## PC 16:0_22:4

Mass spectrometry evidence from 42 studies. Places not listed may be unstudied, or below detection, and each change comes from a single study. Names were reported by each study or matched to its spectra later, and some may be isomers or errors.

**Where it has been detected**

blood plasma (Homo sapiens) [7 studies]
liver (Mus musculus) [3 studies]
left ventricle (Homo sapiens) [2 studies]
MDA-MB-231 cells (Homo sapiens) [2 studies]
Hep3B cells (Homo sapiens) [2 studies]
brain (Mus musculus) [2 studies]
bone marrow-derived macrophages (Mus musculus) [2 studies]
basal ganglia (Mus musculus) [2 studies]
cerebellum (Mus musculus) [2 studies]
cerebral cortex (Mus musculus) [2 studies]
hippocampus (Mus musculus) [2 studies]
hypothalamus (Mus musculus) [2 studies]
medulla (Mus musculus) [2 studies]
midbrain (Mus musculus) [2 studies]
olfactory bulb (Mus musculus) [2 studies]
pons (Mus musculus) [2 studies]
thalamus (Mus musculus) [2 studies]
tongue (Homo sapiens) [1 study]
subcutaneous adipose tissue (Homo sapiens) [1 study]
visceral adipose tissue (Homo sapiens) [1 study]
blood serum (Homo sapiens) [1 study]
A375 cells (Homo sapiens) [1 study]
umbilical cord blood plasma (Homo sapiens) [1 study]
aortic valve (Homo sapiens) [1 study]
U2OS cells (Homo sapiens) [1 study]
MCF-7 cells (Homo sapiens) [1 study]
T-47D cells (Homo sapiens) [1 study]
A549 cells (Homo sapiens) [1 study]
MIA PaCa-2 cells (Homo sapiens) [1 study]
brain (Mesocricetus auratus) [1 study]
adrenal gland (Mus musculus) [1 study]
testis (Mus musculus) [1 study]
white adipose tissue (Mus musculus) [1 study]
skeletal muscle (Mus musculus) [1 study]
skin (Mus musculus) [1 study]
embryonic fibroblasts (Mus musculus) [1 study]
lung (Mus musculus) [1 study]
lung (Mus musculus with Mycobacterium tuberculosis) [1 study]
heart (Mus musculus) [1 study]
KPC cells (Mus musculus) [1 study]
cultured cells (Mycoplasma mycoides) [1 study]
spleen (Myotis lucifugus) [1 study]
spleen (Myotis lucifugus with Pseudogymnoascus destructans) [1 study]
white adipose tissue (Myotis lucifugus) [1 study]
gastrocnemius muscle (Rattus norvegicus) [1 study]
heart (Rattus norvegicus) [1 study]
kidney (Rattus norvegicus) [1 study]
lung (Rattus norvegicus) [1 study]

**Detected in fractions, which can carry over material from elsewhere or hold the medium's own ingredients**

endothelial cells, extracellular vesicles (Mus musculus) [1 study]
skeletal muscle, mitochondria (Mus musculus) [1 study]

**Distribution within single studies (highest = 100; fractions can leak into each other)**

Mus musculus: hypothalamus 100, olfactory bulb 87, basal ganglia 85, cerebral cortex 83, down to cerebellum 38

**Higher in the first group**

human A375 melanoma cells; vemurafenib-resistant vs parental: 1.7-fold (n=4)
plasma of female mice with experimental autoimmune encephalomyelitis; lauric acid-rich diet vs normal chow, both with vehicle: 4.6-fold (n=9)
bone marrow-derived macrophages from male C57BL/6J mice; acetylated LDL preload vs untreated: 2.1-fold (n=4)
bone marrow-derived macrophages from male C57BL/6J mice; TLR3 ligand (48 h) vs untreated: 3.7-fold (n=4)
bone marrow-derived macrophages from male C57BL/6J mice; TLR4 ligand (48 h) vs untreated: 1.9-fold (n=4)
bone marrow-derived macrophages from male C57BL/6J mice; TLR3 ligand (48 h) vs no ligand, both preloaded with acetylated LDL: 2.4-fold (n=4)
bone marrow-derived macrophages differentiated in culture from C57BL/6J mice; TLR3 ligand (24 h) vs untreated: 2.8-fold (n=4)
bone marrow-derived macrophages differentiated in culture from C57BL/6J mice; TLR4 ligand (24 h) vs untreated: 2-fold (n=4)
bone marrow-derived macrophages differentiated in culture from C57BL/6J mice; TLR7 ligand (24 h) vs untreated: 1.9-fold (n=4)
bone marrow-derived macrophages differentiated in culture from C57BL/6J mice; TLR9 ligand (24 h) vs untreated: 1.6-fold (n=4); this study has 2 more such comparisons
bone marrow-derived macrophages from C57BL/6J mice; TLR3 ligand (48 h) vs untreated, wild type: 3.9-fold (n=3)
bone marrow-derived macrophages from C57BL/6J mice; TLR4 ligand (48 h) vs untreated, wild type: 2.5-fold (n=4)
bone marrow-derived macrophages from C57BL/6J mice; TLR3 ligand (48 h) vs untreated, TRIF knockout: 1.6-fold (n=4)
bone marrow-derived macrophages from C57BL/6J mice; TLR3 ligand (48 h) vs untreated: 3.2-fold (n=4)
bone marrow-derived macrophages from C57BL/6J mice; TLR4 ligand (48 h) vs untreated: 2.2-fold (n=4)
bone marrow-derived macrophages from C57BL/6J mice; TLR4 ligand (48 h) vs untreated, in MyD88 knockout: 2.5-fold (n=4)
bone marrow-derived macrophages from C57BL/6J mice, wild-type; interferon-beta vs untreated: 1.8-fold (n=4)
bone marrow-derived macrophages from C57BL/6J mice, wild-type; TLR3 ligand vs untreated: 3.9-fold (n=4)
bone marrow-derived macrophages from C57BL/6J mice, wild-type; TLR4 ligand vs untreated: 2.2-fold (n=4)
bone marrow-derived macrophages from C57BL/6J mice, wild-type; TLR4 ligand plus interferon-gamma vs untreated: 3.4-fold (n=4)
liver of adult male mice; chronic 10% CCl4 vs olive oil control: 1.6-fold (n=6)
lung of adult female BALB/c mice; 12 weeks after Mycobacterium tuberculosis infection vs uninfected: 1.8-fold (n=5)

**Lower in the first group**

human A375 melanoma cells; ranolazine vs no ranolazine, in vemurafenib-resistant cells: 1.7-fold (n=4)
bone marrow-derived macrophages from male C57BL/6J mice; TLR4 ligand (48 h) vs no ligand, both preloaded with acetylated LDL: 1.8-fold (n=4)
bone marrow-derived macrophages from mice; LPS plus IFNγ vs untreated: 1.6-fold (n=4)
brain of 8-10 week old male C57BL/6J mice; Fads2 knockout vs wild type: 2.1-fold (n=3)
human Hep3B cells expressing PNPLA3(I148M); oleic acid (24 h) vs basal medium, in PNPLA3(I148M) cells: 1.7-fold (n=12)
liver of 6-week-old male C57BL/6J mice; Scd1-defective (Scd1 ab-2J) vs wild type: 3-fold (n=5)
hind leg skeletal muscle of 6-week-old male C57BL/6J mice; Scd1-defective (Scd1 ab-2J) vs wild type: 2.5-fold (n=5)
skin of 6-week-old male C57BL/6J mice; Scd1-defective (Scd1 ab-2J) vs wild type: 3.1-fold (n=5)
testis of 8-10 week old male C57BL/6J mice; Fads2 knockout vs wild type: 2.5-fold (n=3)
white abdominal fat of 6-week-old male C57BL/6J mice; Scd1-defective (Scd1 ab-2J) vs wild type: 2.9-fold (n=5)

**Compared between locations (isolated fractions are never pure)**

brain regions of 92-week-old wild-type C57BL/6N mice; cerebellum vs cerebral cortex: 2.7-fold lower (n=16)